CG117799, Mitochondrial import inner membrane translocase subunit TIM44 in Drosophila melanogaster

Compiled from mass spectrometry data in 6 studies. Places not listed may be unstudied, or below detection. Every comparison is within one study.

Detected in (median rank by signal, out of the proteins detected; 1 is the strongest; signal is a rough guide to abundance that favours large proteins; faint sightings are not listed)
• flight muscle; #390 of 2200 (1 study)
• head; #880 of 5100 (2 studies, 770 to 990)
• whole body; #970 of 4300 (2 studies, 750 to 1200)
• prepupa; #1400 of 6900 (1 study)
• larva; #1400 of 5100 (2 studies, 460 to 2300)